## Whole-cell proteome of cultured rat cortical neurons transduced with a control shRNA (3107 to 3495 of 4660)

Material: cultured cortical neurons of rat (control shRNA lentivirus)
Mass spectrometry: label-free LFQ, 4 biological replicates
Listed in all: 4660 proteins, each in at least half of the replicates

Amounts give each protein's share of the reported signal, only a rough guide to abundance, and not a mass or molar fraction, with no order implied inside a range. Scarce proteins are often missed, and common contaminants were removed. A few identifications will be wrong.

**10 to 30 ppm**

| gene | accession | name |
| --- | --- | --- |
| A0A0G2KA88 | A0A0G2KA88 |  |
| Aars2 | D3ZX08 | Alanine--tRNA ligase, mitochondrial |
| Abca1 | F1LNL3 | ATP binding cassette subfamily A member 1 |
| Abcf3 | Q66H39 | ATP-binding cassette sub-family F member 3 |
| Abhd10 | Q5I0K5 | Palmitoyl-protein thioesterase ABHD10, mitochondrial |
| Abhd11 | D3ZXK4 | sn-1-specific diacylglycerol lipase ABHD11 |
| Abhd14b | Q6DGG1 | Putative protein-lysine deacylase ABHD14B |
| Abi2 | F1LYA6 | Abl-interactor 2 |
| Abl2 | F1M0N1 | Non-specific protein-tyrosine kinase |
| Ablim2 | Q6KC51 | Actin-binding LIM protein 2 |
| AC139642.2 | F1M6L8 | Uncharacterized protein |
| Acad8 | M0RDK9 | Acyl-CoA dehydrogenase family, member 8 |
| Acp6 | Q4FZU0 | Acid phosphatase 6, lysophosphatidic |
| Actbl2 | D3ZRN3 | Actin, beta-like 2 |
| Adgrb3 | D4A831 | Adhesion G protein-coupled receptor B3 |
| Adgrl2 | O88923 | Adhesion G protein-coupled receptor L2 |
| Ahi1 | Q6DTM3 | Jouberin |
| Akt3 | Q63484 | RAC-gamma serine/threonine-protein kinase |
| Alg5 | Q4QQS6 |  |
| Als2 | P0C5Y8 | Alsin |
| Ankrd46 | Q76K24 | Ankyrin repeat domain-containing protein 46 |
| Anks1b | P0C6S7 | Ankyrin repeat and sterile alpha motif domain-containing protein 1B |
| Apaf1 | Q9EPV5 | Apoptotic protease-activating factor 1 |
| Arfip2 | Q6AY65 | Arfaptin-2 |
| Arhgap12 | A0A0G2K1Z2 | Rho GTPase-activating protein 12 |
| Arid1b | F1LNP1 | AT-rich interaction domain 1B |
| Armc8 | F1M943 | Armadillo repeat-containing protein 8 |
| Armc9 | A1A5P5 | LisH domain-containing protein ARMC9 |
| Armcx4 | D3ZV39 | Armadillo repeat containing, X-linked 4 |
| Armt1 | Q6AYT5 | Damage-control phosphatase ARMT1 |
| Asmtl | D4AA35 | Acetylserotonin O-methyltransferase-like |
| Aspscr1 | A0A0G2JWF4 | ASPSCR1 tether for SLC2A4, UBX domain containing |
| Astn2 | A0A096MK06 | Astrotactin-2 |
| Ate1 | D4A2N1 | Arginyl-tRNA--protein transferase 1 |
| Atpaf2 | D3ZTW7 | ATP synthase mitochondrial F1 complex assembly factor 2 |
| Atrn | Q99J86 | Attractin |
| Avl9 | D3ZVU6 | AVL9 cell migration associated |
| Bace1 | P56819 | Beta-secretase 1 |
| Bag2 | F1LQH9 |  |
| Bcs1l | Q5XIM0 |  |
| Bnip1 | Q8VHI8 | Vesicle transport protein SEC20 |
| Bola1 | Q06C60 | BolA-like protein 1 |
| Bpgm | Q6P6G4 | Phosphoglycerate mutase |
| C19h1orf198 | D3ZY47 | Similar to human chromosome 1 open reading frame 198 |
| Cacnb3 | P54287 | Voltage-dependent L-type calcium channel subunit beta-3 |
| Cacng8 | Q8VHW5 | Voltage-dependent calcium channel gamma-8 subunit |
| Cald1 | Q62736 | Non-muscle caldesmon |
| Camkk2 | O88831 | Calcium/calmodulin-dependent protein kinase kinase 2 |
| Cbl | D3ZV15 | E3 ubiquitin-protein ligase CBL |
| Cbr3 | B2GV72 | Carbonyl reductase [NADPH] 3 |
| Ccdc186 | A0A0G2K8K1 | Coiled-coil domain containing 186 |
| Ccdc32 | Q561K4 | Coiled-coil domain-containing protein 32 |
| Ccdc43 | Q5BK07 | Coiled-coil domain-containing protein 43 |
| Ccdc51 | Q5PPN7 | Mitochondrial potassium channel |
| Ccdc92 | D3ZBX9 | Coiled-coil domain containing 92 |
| Ccs | Q9JK72 | Copper chaperone for superoxide dismutase |
| Ccz1 | A0A140UHX9 | CCZ1 homolog, vacuolar protein trafficking and biogenesis associated |
| Cd151 | Q9QZA6 | CD151 antigen |
| Cdc26 | Q6YDN7 | Anaphase-promoting complex subunit CDC26 |
| Cdk16 | Q63686 | Cyclin-dependent kinase 16 |
| Celf4 | F1M6I9 |  |
| Cfap418 | Q6AY71 | Cilia- and flagella-associated protein 418 |
| Chmp2b | F1M8B7 | Charged multivesicular body protein 2B |
| Chmp6 | D3ZDR2 | Charged multivesicular body protein 6 |
| Clcc1 | Q9WU61 | Chloride channel CLIC-like protein 1 |
| Clstn1 | Q6Q0N0 | Calsyntenin-1 |
| Cnot3 | D3ZUV9 | CCR4-NOT transcription complex, subunit 3 |
| Cnot7 | B3DMA5 |  |
| Coa3 | D3Z9I1 | Cytochrome c oxidase assembly factor 3 |
| Cog5 | A0A0G2K9P5 | Conserved oligomeric Golgi complex subunit 5 |
| Cog7 | Q3T1G7 | Conserved oligomeric Golgi complex subunit 7 |
| Commd2 | D3ZLN7 | COMM domain containing 2 |
| Commd7 | Q499V0 | COMM domain containing 7 |
| Coq3 | Q63159 | Ubiquinone biosynthesis O-methyltransferase, mitochondrial |
| Coq4 | Q4FZU1 | Ubiquinone biosynthesis protein COQ4 homolog, mitochondrial |
| Cpeb4 | A0A0G2K3Y6 | Cytoplasmic polyadenylation element binding protein 4 |
| Cpne2 | F1M1L9 | Copine-2 |
| Cpox | Q3B7D0 | Oxygen-dependent coproporphyrinogen-III oxidase, mitochondrial |
| Cpt1a | P32198 | Carnitine O-palmitoyltransferase 1, liver isoform |
| Creld1 | Q4V7F2 | Protein disulfide isomerase Creld1 |
| Cryz | Q6AYT0 | Quinone oxidoreductase |
| Csnk1d | Q06486 | Casein kinase I isoform delta |
| Csrp1 | P47875 | Cysteine and glycine-rich protein 1 |
| Cstf1 | Q5BJQ6 | Cleavage stimulation factor subunit 1 |
| Ctc1 | D4A261 | CST complex subunit CTC1 |
| Ctdp1 | A0A0G2K0J7 | RNA polymerase II subunit A C-terminal domain phosphatase |
| Cth | P18757 | Cystathionine gamma-lyase |
| Ctr9 | G3V897 | RNA polymerase-associated protein CTR9 homolog |
| Ctsl | P07154 | Procathepsin L |
| Cwc15 | Q5BJP2 | Spliceosome-associated protein CWC15 homolog |
| Cyp46a1 | F7EN52 | Cyp46a1 protein |
| Cyp51a1 | Q64654 | Lanosterol 14-alpha demethylase |
| Dcp1a | D4AE80 | 5'-(N(7)-methylguanosine 5'-triphospho)-[mRNA] hydrolase |
| Dcun1d1 | D3ZRV0 | DCN1-like protein |
| Ddx39a | Q5U216 | ATP-dependent RNA helicase DDX39A |
| Degs1 | Q5XIF5 | Sphingolipid delta(4)-desaturase DES1 |
| Dgke | Q2YDU7 | Diacylglycerol kinase |
| Dhx32 | D3ZGJ0 | Putative pre-mRNA-splicing factor ATP-dependent RNA helicase DHX32 |
| Dido1 | D3ZWL9 | Death-inducer obliterator 1 |
| Diras1 | D4A304 | DIRAS family GTPase 1 |
| Dlg1 | Q62696 | Disks large homolog 1 |
| Dner | A0A1W2Q656 | Delta and Notch-like epidermal growth factor-related receptor |
| Dnph1 | O35820 | 5-hydroxymethyl-dUMP N-hydrolase |
| Dr1 | Q5XI68 | Protein Dr1 |
| Dus3l | Q3KRC5 | tRNA-dihydrouridine(47) synthase [NAD(P)(+)]-like |
| Dvl1 | Q9WVB9 | Segment polarity protein dishevelled homolog DVL-1 |
| Dzip3 | D4A1V8 | RING-type E3 ubiquitin transferase |
| Ecsit | Q5XIC2 | Evolutionarily conserved signaling intermediate in Toll pathway, mitochondrial |
| Elmo1 | D3ZY46 | Engulfment and cell motility 1 |
| Emc4 | D4A0W1 | ER membrane protein complex subunit 4 |
| Eml2 | Q6P6T4 | Echinoderm microtubule-associated protein-like 2 |
| Entpd2 | O35795 | Ectonucleoside triphosphate diphosphohydrolase 2 |
| Epdr1 | Q5XII0 | Mammalian ependymin-related protein 1 |
| Eps8 | F1M3L7 | Epidermal growth factor receptor kinase substrate 8 |
| Ergic2 | A0A0G2JYN4 | Endoplasmic reticulum-Golgi intermediate compartment protein |
| Ergic3 | D3ZU83 | Endoplasmic reticulum-Golgi intermediate compartment protein |
| Exosc4 | D4A4Y0 | Exosome complex component RRP41 |
| Faah | P97612 | Fatty-acid amide hydrolase 1 |
| Fahd1 | Q6AYQ8 | Oxaloacetate tautomerase FAHD1, mitochondrial |
| Fam91a1 | B2RYP3 | Fam91a1 protein |
| Fbxl16 | Q5MJ12 | F-box/LRR-repeat protein 16 |
| Ferry3 | D4A770 | FERRY endosomal RAB5 effector complex subunit 3 |
| Fhip2a | D4A3I5 | FHF complex subunit HOOK interacting protein 2A |
| Flad1 | D4A4P4 |  |
| Fut8 | Q6EV76 | Alpha-(1,6)-fucosyltransferase |
| Gabra5 | P19969 | Gamma-aminobutyric acid receptor subunit alpha-5 |
| Gabrg2 | P18508 | Gamma-aminobutyric acid receptor subunit gamma-2 |
| Galnt2 | A0A0G2JU25 | Polypeptide N-acetylgalactosaminyltransferase |
| Gba2 | Q5M868 | Non-lysosomal glucosylceramidase |
| Gcdh | D3ZT90 | Glutaryl-CoA dehydrogenase, mitochondrial |
| Ghitm | Q5XIA8 | Growth hormone-inducible transmembrane protein |
| Gid8 | Q6YDN8 |  |
| Gigyf2 | A0A096MJI4 | GRB10 interacting GYF protein 2 |
| Gkap1 | Q5XIG5 | G kinase-anchoring protein 1 |
| Glipr2 | F1M5V2 | GLI pathogenesis-related 2 |
| Gng3 | G3V8K2 | Guanine nucleotide-binding protein subunit gamma |
| Golim4 | Q5BJK8 | Golgi integral membrane protein 4 |
| Gpr107 | D3ZWZ9 | Protein GPR107 |
| Gprasp1 | Q920R4 | G-protein coupled receptor-associated sorting protein 1 |
| Gpx8 | D3ZPW7 | Glutathione peroxidase |
| Grb14 | O88900 | Growth factor receptor-bound protein 14 |
| Gstt3 | D3Z8I7 |  |
| Gtpbp4 | Q99P77 | GTP-binding protein 4 |
| Gucy1a2 | Q9WVI4 | Guanylate cyclase soluble subunit alpha-2 |
| Heatr1 | D3ZL86 | HEAT repeat-containing protein 1 |
| Heatr5b | F1LST0 | HEAT repeat-containing protein 5B |
| Hecw1 | F1M4Q8 | HECT-type E3 ubiquitin transferase |
| Hexim1 | Q5M9G1 | Protein HEXIM1 |
| Hint3 | Q8K3P7 | Adenosine 5'-monophosphoramidase HINT3 |
| Hs1bp3 | D4A6D9 | HCLS1-binding protein 3 |
| Hspbp1 | Q6IMX7 | Hsp70-binding protein 1 |
| Htra2 | B0BNB9 | Serine protease HTRA2, mitochondrial |
| Hypk | F1M8A5 |  |
| Igbp1 | O08836 | Immunoglobulin-binding protein 1 |
| Igf2bp1 | Q8CGX0 | Insulin-like growth factor 2 mRNA-binding protein 1 |
| Ip6k1 | Q9ESM0 | Inositol hexakisphosphate kinase 1 |
| Iqgap2 | F1LW74 | IQ motif containing GTPase activating protein 2 |
| Isca1 | Q80W96 | Iron-sulfur cluster assembly 1 homolog, mitochondrial |
| Isoc2b | M0RAK2 | Isochorismatase domain containing 2b |
| Isyna1 | Q6AYK3 | Inositol-3-phosphate synthase 1 |
| Jakmip1 | Q3SWS9 | Janus kinase and microtubule-interacting protein 1 |
| Katnb1 | Q4VFZ4 | Katanin p80 WD40 repeat-containing subunit B1 |
| Khdrbs2 | Q920F3 | KH domain-containing, RNA-binding, signal transduction-associated protein 2 |
| Kpna1 | P83953 | Importin subunit alpha-5 |
| Larp7 | Q5XI01 | La-related protein 7 |
| Lclat1 | D3ZFF4 | Lysocardiolipin acyltransferase 1 |
| Lemd2 | Q4KM57 | LEM domain containing 2 |
| Lman2l | F7F3Z1 | Lectin, mannose-binding 2-like |
| Lnpep | P97629 | Leucyl-cystinyl aminopeptidase |
| LOC681193 | M0RBH0 |  |
| Lpcat3 | Q5FVN0 | Lysophospholipid acyltransferase 5 |
| Lrch2 | D4A456 | Leucine rich repeats and calponin homology domain containing 2 |
| Lrrc57 | Q5FVI3 | Leucine-rich repeat-containing protein 57 |
| Lsm14a | A0A0G2JUK2 | LSM14A mRNA processing body assembly factor |
| Lsm6 | D3ZG07 | U6 snRNA-associated Sm-like protein LSm6 |
| Ltn1 | F1M9Q3 | E3 ubiquitin-protein ligase listerin |
| Lyrm7 | B4F7A1 | Complex III assembly factor LYRM7 |
| M0R970 | M0R970 |  |
| Macrod1 | Q8K4G6 | ADP-ribose glycohydrolase MACROD1 |
| Maged2 | Q3B7U1 | Melanoma-associated antigen D1 |
| Maip1 | Q6AY04 | m-AAA protease-interacting protein 1, mitochondrial |
| Maob | P19643 | Amine oxidase [flavin-containing] B |
| Mapk8ip1 | Q9R237 | C-Jun-amino-terminal kinase-interacting protein 1 |
| Mark4 | A0A0G2JTD8 | non-specific serine/threonine protein kinase |
| Mcat | D3ZPF2 | Malonyl-CoA-acyl carrier protein transacylase |
| Mcf2l | Q63406 | Guanine nucleotide exchange factor DBS |
| Mdp1 | D4A4U3 | Magnesium-dependent phosphatase 1 |
| Mef2c | A0A096MJY4 | Myocyte-specific enhancer factor 2C |
| Mfap1a | D4ACM9 | Microfibrillar-associated protein 1A |
| Mgrn1 | Q5XIQ4 | E3 ubiquitin-protein ligase MGRN1 |
| Mink1 | F1LP90 | Misshapen-like kinase 1 |
| Mios | D3Z9C0 | Meiosis regulator for oocyte development |
| Mlycd | Q920F5 | Malonyl-CoA decarboxylase, mitochondrial |
| Mpped1 | D4A120 | Metallophosphoesterase domain containing 1 |
| Mrpl24 | Q66H47 | Large ribosomal subunit protein uL24m |
| Mrpl38 | Q5PQN9 | Large ribosomal subunit protein mL38 |
| Mrpl4 | D4A131 | Large ribosomal subunit protein uL4m |
| Mrpl40 | P83565 | Large ribosomal subunit protein mL40 |
| Mrpl41 | Q5BJX1 | Large ribosomal subunit protein mL41 |
| Mrpl45 | D4A104 | Large ribosomal subunit protein mL45 |
| Mrpl49 | Q7TP77 | Large ribosomal subunit protein mL49 |
| Mrpl53 | B2RYW4 | Large ribosomal subunit protein mL53 |
| Mrpl9 | Q641X9 | Large ribosomal subunit protein bL9m |
| Mrps2 | D3ZY44 | Mitochondrial ribosomal protein S2 |
| Mrps24 | A9UMV2 | Mitochondrial ribosomal protein S24 |
| Mrps25 | Q4QR80 | Small ribosomal subunit protein mS25 |
| Mrps26 | Q9EPJ3 | Small ribosomal subunit protein mS26 |
| Mtap | A0A0G2K583 | S-methyl-5-thioadenosine phosphorylase |
| Mthfd2 | D4A1Y5 | methenyltetrahydrofolate cyclohydrolase |
| Myo1c | Q63355 | Unconventional myosin-Ic |
| Nat10 | G3V752 | RNA cytidine acetyltransferase |
| Ncapd2 | A0A0G2JWH3 | Condensin complex subunit 1 |
| Ndufb1 | P0DN35 | NADH dehydrogenase [ubiquinone] 1 beta subcomplex subunit 1 |
| Nelfb | D4ACV0 | Negative elongation factor complex member B |
| Nherf2 | Q920G2 | Na(+)/H(+) exchange regulatory cofactor NHE-RF2 |
| Niban2 | B4F7E8 | Protein Niban 2 |
| Nipbl | A0A0G2K0J4 | Nipped-B protein |
| Nit1 | Q7TQ94 | Deaminated glutathione amidase |
| Nlgn2 | Q62888 | Neuroligin-2 |
| Nme3 | G3V816 | Nucleoside diphosphate kinase |
| Nol6 | A0A096MKG2 | Nucleolar protein 6 |
| Nol9 | G3V7B0 |  |
| Nop2 | D4ACW1 | Nucleolar protein 1 |
| Npm3 | D3ZYK9 | Nucleoplasmin-3 |
| Nup153 | P49791 | Nuclear pore complex protein Nup153 |
| Nup160 | D3ZBL6 | Nucleoporin 160 |
| Nup35 | Q68FY1 | Nucleoporin NUP35 |
| Ociad2 | D4A4Q4 | OCIA domain containing 2 |
| Oscp1 | Q4QQS3 | Protein OSCP1 |
| Ostf1 | Q6P686 | Osteoclast-stimulating factor 1 |
| Oxsm | G3V6R7 | 3-oxoacyl-[acyl-carrier-protein] synthase, mitochondrial |
| Paf1 | Q4V886 | RNA polymerase II-associated factor 1 homolog |
| Pam | P14925 | Peptidylglycine alpha-amidating monooxygenase |
| Pbxip1 | A2VD12 | Pre-B-cell leukemia transcription factor-interacting protein 1 |
| Pcbd2 | M0RCX0 | Thioredoxin domain containing 15 |
| Pcbp3 | Q6AY48 | Poly(RC) binding protein 3 |
| Pcdhac2 | Q767H7 | Cadherin-related neuronal receptor c2 |
| Pcnp | Q7TP40 | PEST proteolytic signal-containing nuclear protein |
| Pdcd10 | Q6NX65 | Programmed cell death protein 10 |
| Pde10a | Q9QYJ6 | cAMP and cAMP-inhibited cGMP 3',5'-cyclic phosphodiesterase 10A |
| Pes1 | Q3B8N8 | Pescadillo homolog |
| Pex11b | Q4KM24 | Peroxisomal biogenesis factor 11 beta |
| Pex3 | Q9JJK4 | Peroxisomal biogenesis factor 3 |
| Pgpep1 | Q76IC5 | Pyroglutamyl-peptidase 1 |
| Pgs1 | D4A5W8 | CDP-diacylglycerol--glycerol-3-phosphate 3-phosphatidyltransferase |
| Phyhip | Q568Z9 | Phytanoyl-CoA hydroxylase-interacting protein |
| Pi4k2a | Q99M64 | Phosphatidylinositol 4-kinase type 2-alpha |
| Pi4kb | O08561 | Phosphatidylinositol 4-kinase beta |
| Pin4 | M0RCP9 | Peptidyl-prolyl cis-trans isomerase |
| Pip4k2a | Q9R0I8 | Phosphatidylinositol 5-phosphate 4-kinase type-2 alpha |
| Pisd | D3ZAW2 | Phosphatidylserine decarboxylase proenzyme, mitochondrial |
| Plcl2 | F1M324 | Phosphoinositide phospholipase C |
| Plppr1 | Q6WAY2 | Phospholipid phosphatase-related protein type 1 |
| Plxnb1 | D3ZDX5 | Plexin-B1 |
| Pmm1 | Q5RK25 | Phosphomannomutase |
| Pnpla6 | D3ZRF6 | Patatin-like phospholipase domain containing 6 |
| Pnpo | O88794 | Pyridoxine-5'-phosphate oxidase |
| Pnpt1 | G3V6G7 | Polyribonucleotide nucleotidyltransferase 1, mitochondrial |
| Polr1c | Q5RJK9 |  |
| Pon2 | Q6AXM8 | Serum paraoxonase/arylesterase 2 |
| Ppil3 | Q812D3 | Peptidyl-prolyl cis-trans isomerase-like 3 |
| Ppip5k1 | P0C644 | Inositol hexakisphosphate and diphosphoinositol-pentakisphosphate kinase 1 |
| Ppp1r14c | Q8R4R9 | Protein phosphatase 1 regulatory subunit 14C |
| Ppp2r1b | Q4QQT4 | Serine/threonine-protein phosphatase 2A 65 kDa regulatory subunit A beta isoform |
| Ppp4r2 | B2RZ73 | Ppp4r2 protein |
| Prkab2 | Q9QZH4 | 5'-AMP-activated protein kinase subunit beta-2 |
| Prmt3 | O70467 | Protein arginine N-methyltransferase 3 |
| Prpf38b | Q6AXY7 | Pre-mRNA-splicing factor 38B |
| Prrc1 | Q3T1I4 | Protein PRRC1 |
| Psme4 | A0A0G2K9R9 | Proteasome activator complex subunit 4 |
| Ptdss1 | Q5PQL5 | Phosphatidylserine synthase 1 |
| Ptgr3 | D4A264 | 15-oxoprostaglandin 13-reductase |
| Pym1 | D3ZGY1 | PYM homolog 1, exon junction complex associated factor |
| Q5U2Q3 | Q5U2Q3 | Ester hydrolase C11orf54 homolog |
| Rab24 | A0A096MKB0 | RAB24, member RAS oncogene family |
| Rab4b | P51146 | Ras-related protein Rab-4B |
| Rabgef1 | G3V631 |  |
| Ralb | P36860 | Ras-related protein Ral-B |
| Ralgps2 | A0A0G2JTI5 | Ral GEF with PH domain and SH3 binding motif 2 |
| Rbm45 | Q8CFD1 | RNA-binding protein 45 |
| Rbm5 | B2GV05 | RNA-binding protein 5 |
| Rbsn | D3ZL11 | Rabenosyn, RAB effector |
| Rdh13 | D3ZFR9 | NADP-retinol dehydrogenase |
| Reln | P58751 | Reelin |
| Reps2 | A0A0G2K1L4 | RALBP1 associated Eps domain containing 2 |
| Retsat | Q8VHE9 | All-trans-retinol 13,14-reductase |
| RGD1311783 | D3ZLX2 |  |
| Rims2 | Q9JIS1 | Regulating synaptic membrane exocytosis protein 2 |
| Rmdn3 | Q66H15 | Regulator of microtubule dynamics protein 3 |
| Rpl37a | P61515 | Large ribosomal subunit protein eL43 |
| Rprd2 | A0A0G2JTD1 | Regulation of nuclear pre-mRNA domain containing 2 |
| Rrm1 | Q5U2Q5 | Ribonucleoside-diphosphate reductase |
| Rtf1 | D3ZLH8 | Rtf1, Paf1/RNA polymerase II complex component, homolog (S. cerevisiae) |
| Rtn4ip1 | B2GUZ6 |  |
| Rusf1 | Q499P8 | RUS family member 1 |
| S100a11 | Q6B345 | Protein S100-A11 |
| Sars2 | D3ZM09 | Serine--tRNA ligase, mitochondrial |
| Sdf4 | Q91ZS3 | 45 kDa calcium-binding protein |
| Sdr39u1 | D3ZYY0 | Short chain dehydrogenase/reductase family 39U, member 1 |
| Selenot | Q1H5H1 | Thioredoxin reductase-like selenoprotein T |
| Sez6l | D4AD89 | Seizure 6-like protein |
| Sh2b1 | Q62985 | SH2B adapter protein 1 |
| Sh3gl3 | O35180 | Endophilin-A3 |
| Sh3pxd2b | D3ZAF9 | SH3 and PX domains 2B |
| Skic2 | A0A0G2QC02 | SKI2 subunit of superkiller complex |
| Skic3 | D3ZL50 | SKI3 subunit of superkiller complex |
| Slc12a2 | E9PTX9 | Solute carrier family 12 member 2 |
| Slc22a23 | Q9QZG1 | Solute carrier family 22 member 23 |
| Slc27a4 | G3V7V3 | Arachidonate--CoA ligase |
| Slc6a17 | P31662 | Sodium-dependent neutral amino acid transporter SLC6A17 |
| Smarcad1 | D3Z9Z9 | SWI/SNF-related matrix-associated actin-dependent regulator of chromatin subfamily A containing DEAD/H box 1 |
| Smcr8 | D3ZJR6 | SMCR8-C9orf72 complex subunit |
| Smg7 | A0A0U1RRX2 | Nonsense-mediated mRNA decay factor |
| Smyd5 | D3ZII8 | Protein-lysine N-trimethyltransferase SMYD5 |
| Snrpf | D4AAT4 | Small nuclear ribonucleoprotein F |
| Snx18 | D3ZZ38 | Sorting nexin |
| Snx30 | D4A060 | Sorting nexin-30 |
| Sorbs2 | O35413 | Sorbin and SH3 domain-containing protein 2 |
| Spg7 | Q7TT47 | Mitochondrial inner membrane m-AAA protease component paraplegin |
| Ssh2 | F1M4Q5 | protein-serine/threonine phosphatase |
| Stag2 | D3ZXT2 | Cohesin subunit SA |
| Stx18 | Q68FW4 | Syntaxin-18 |
| Sun1 | Q5U2W0 | Unc-84 homolog A (C. elegans) |
| Surf4 | Q7TP91 | Surfeit locus protein 1 |
| Syt5 | P47861 | Synaptotagmin-5 |
| Syt7 | Q62747 | Synaptotagmin-7 |
| Syvn1 | F7FG68 | RING-type E3 ubiquitin transferase |
| Tagln | P31232 | Transgelin |
| Taok2 | Q9JLS3 | Serine/threonine-protein kinase TAO2 |
| Tbc1d9b | F1LRL4 | TBC1 domain family member 9B |
| Tbck | D3ZA89 | TBC domain-containing protein kinase-like protein |
| Tceal5 | M0RDJ7 | Transcription elongation factor A like 5 |
| Tcf20 | D3ZG21 | Transcription factor 20 |
| Tcof1 | D4A206 | Treacle ribosome biogenesis factor 1 |
| Tex264 | Q5XIF0 |  |
| Thumpd1 | A0A0G2JZB6 | THUMP domain containing 1 |
| Tjp2 | Q3ZB99 | Tight junction protein 2 |
| Tmcc2 | D3ZE26 | Transmembrane and coiled-coil domain family 2 |
| Tmco1 | Q5I0H4 | Calcium load-activated calcium channel |
| Tmed5 | Q6AXN3 | Transmembrane emp24 domain-containing protein 5 |
| Tmem130 | F1LMW0 | Transmembrane protein 130 |
| Tmem214 | A1L1L2 | Transmembrane protein 214 |
| Tmem87a | D4A017 | Transmembrane protein 87A |
| Tmtc3 | D3ZUJ8 | dolichyl-phosphate-mannose--protein mannosyltransferase |
| Tp53rkb | D3ZCD7 | non-specific serine/threonine protein kinase |
| Tpgs1 | D4A463 | Tubulin polyglutamylase complex subunit 1 |
| Trappc11 | D3ZHI8 | Trafficking protein particle complex subunit 11 |
| Trappc4 | Q69BT7 | Trafficking protein particle complex subunit 4 |
| Trappc6b | D3ZES2 | Trafficking protein particle complex subunit 6B |
| Trpv2 | Q9WUD2 | Transient receptor potential cation channel subfamily V member 2 |
| Tsc2 | P49816 | Tuberin |
| Tspyl4 | Q66H46 |  |
| Tsr2 | G3V6B8 |  |
| Ttc9 | D3ZS76 | Tetratricopeptide repeat domain 9 |
| Tusc3 | Q6AY49 | Tumor suppressor candidate 3 |
| Uap1 | D3ZF39 | UDP-N-acetylglucosamine pyrophosphorylase 1 |
| Ubash3b | F1LV21 |  |
| Ube2g1 | P62255 | Ubiquitin-conjugating enzyme E2 G1 |
| Ubl5 | A9UMW0 | Ubiquitin-like protein 5 |
| Ubr1 | D3ZQC6 | E3 ubiquitin-protein ligase |
| Usp32 | A0A0G2K952 | Ubiquitin carboxyl-terminal hydrolase |
| Vamp7 | Q9JHW5 | Vesicle-associated membrane protein 7 |
| Vasp | F7EWC1 | Vasodilator-stimulated phosphoprotein |
| Vezt | Q5XI52 | Vezatin |
| Vhl | Q64259 | von Hippel-Lindau disease tumor suppressor |
| Vps13c | D4A4K4 | Vacuolar protein sorting 13 homolog C |
| Vps26c | E9PU42 | Vacuolar protein sorting-associated protein 26C |
| Vps36 | P0C0A2 | Vacuolar protein-sorting-associated protein 36 |
| Vps37b | D3ZU64 | VPS37B subunit of ESCRT-I |
| Vps41 | D3ZVH6 | Vacuolar protein sorting-associated protein 41 homolog |
| Vps4b | Q4KLL7 | vesicle-fusing ATPase |
| Wasf3 | M0R7F3 | Wiskott-Aldrich syndrome protein family member |
| Washc1 | B2RYF7 | WASH complex subunit 1 |
| Washc4 | D4A7I6 | WASH complex subunit 4 |
| Washc5 | F1M1B3 | WASH complex subunit 5 |
| Wdr12 | P61480 | Ribosome biogenesis protein WDR12 |
| Wdr54 | D3ZX63 | WD repeat domain 54 |
| Wdr6 | Q5XFW6 | tRNA (34-2'-O)-methyltransferase regulator WDR6 |
| Wipi2 | Q6AY57 | WD repeat domain phosphoinositide-interacting protein 2 |
| Xkr4 | Q5GH59 | XK-related protein 4 |
| Xpr1 | G3V602 | Solute carrier family 53 member 1 |
| Xrcc1 | Q9ESZ0 | DNA repair protein XRCC1 |
| Yars2 | Q5I0L3 | Tyrosine--tRNA ligase, mitochondrial |
| Zc3h18 | Q6TQE1 | Zinc finger CCCH domain-containing protein 18 |
| Zer1 | F1LQI6 | Protein zer-1 homolog |
| Zfpl1 | M0RCA3 | Zinc finger protein-like 1 |
| Zmiz2 | G3V9C9 | Zinc finger, MIZ-type containing 2 |
| Zmym3 | E9PTE5 | Zinc finger MYM-type containing 3 |
| Zzef1 | D3ZG78 | Zinc finger ZZ-type and EF-hand domain containing 1 |